# Arabidopsis thaliana RPL23A (Large ribosomal subunit protein uL14x/uL14z/uL14y)

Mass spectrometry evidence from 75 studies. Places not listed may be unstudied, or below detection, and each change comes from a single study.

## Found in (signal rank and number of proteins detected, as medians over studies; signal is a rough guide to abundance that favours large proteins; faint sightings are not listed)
• mature pollen  rank 110 of 3700 (1 study)
• root  rank 140 of 5700 (6 studies, 46 to 440)
• embryo  rank 82 of 1900 (1 study)
• cultured cells  rank 140 of 3500 (3 studies, 70 to 300)
• rosette  rank 140 of 2500 (5 studies, 110 to 270)
• shoot  rank 190 of 4400 (5 studies, 120 to 720)
• dry seed  rank 180 of 2800 (1 study)
• seedling  rank 210 of 3800 (21 studies, middle half 170 to 260)
• whole plant  rank 230 of 4500 (4 studies, 97 to 440)
• cell suspension culture  rank 260 of 4800 (1 study)
• seed  rank 290 of 4400 (2 studies, 180 to 400)
• seedling (Arabidopsis thaliana with Actinacidiphila bryophytorum)  rank 230 of 2400 (1 study)
• seedling (Arabidopsis thaliana with Actinacidiphila cocklensis)  rank 280 of 2400 (1 study)
• leaf  rank 310 of 2300 (16 studies, middle half 250 to 710)
• leaf epidermis (Arabidopsis thaliana with Fusarium graminearum)  rank 450 of 3600 (1 study)
• leaf epidermis  rank 520 of 3700 (1 study)
• leaf trichomes  rank 530 of 940 (1 study)

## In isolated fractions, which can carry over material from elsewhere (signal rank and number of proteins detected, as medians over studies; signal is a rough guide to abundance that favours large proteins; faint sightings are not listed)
• seed, monosomes  rank 59 of 6300 (1 study)
• seed, polysomes  rank 120 of 5300 (1 study)
• root, plasma membrane  rank 150 of 4800 (1 study)
• inflorescence, nuclei-enriched extract  rank 160 of 3200 (1 study)
• leaf, membranes  rank 190 of 2600 (1 study)
• chloroplasts  rank 300 of 3700 (1 study)
• cultured cells, clathrin-coated vesicles  rank 320 of 3400 (1 study)
• leaf, thylakoid membranes  rank 250 of 2000 (1 study)
• shoot, thylakoids  rank 490 of 2600 (1 study)
• leaf nuclei, nuclear extract  rank 440 of 1600 (1 study)
• cell suspension culture, soluble fraction  rank 910 of 6000 (1 study)

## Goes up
• rosette leaves of Arabidopsis thaliana Col-0 plants; combined high light and chilling stress (72 h) vs control conditions, in Col-0: 3.3× (n=3)
• whole seedlings of Arabidopsis thaliana Col-0 grown 3 days in the dark; 48 h white light vs 0 h (etiolated): 1.9× (n=3)
• whole seedlings of Arabidopsis thaliana Col-0 grown 3 days in the dark; 72 h white light vs 0 h (etiolated): 2× (n=3)

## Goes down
• seedlings of Arabidopsis thaliana Col-0; 150 mM NaCl for 2 days vs untreated, in Col-0: 1.5× (n=3)

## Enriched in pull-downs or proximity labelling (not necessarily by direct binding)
• anti-GFP pull-downs from nuclear extracts of induced inflorescences of Arabidopsis thaliana pSPL:SPL-GFP pAP1:AP1-GR ap1 cal plants at 9 days after induction vs nuclear extracts of induced inflorescences of Arabidopsis thaliana pSPL:SPL-GFP pAP1:AP1-GR ap1 cal plants at 9 days after induction; SPL-GFP anti-GFP pull-down vs input: 4.3× (n=4)
• anti-GFP immunoprecipitates from nuclei of inflorescence meristems of Arabidopsis thaliana 35S:AP1-GR ap1 cal plants; FUL-GFP pull-down vs control anti-GFP IP without FUL-GFP: quantified only in IM FUL-GFP IP (n=2)
• oligo(dT) RNA interactome capture pull-downs from leaves of mature Arabidopsis thaliana Col-0 plants; UV crosslinked vs non-crosslinked oligo(dT) capture: 4× (n=4)
• anti-GFP pull-downs from 5-day-old Arabidopsis thaliana seedlings; TML-GFP pull-down vs Col-0 control pull-down: 2.3× (n=3)
• anti-GFP pull-downs from 5-day-old Arabidopsis thaliana seedlings; TML-AP-2μ-linker-GFP pull-down vs Col-0 control pull-down: 2.5× (n=3)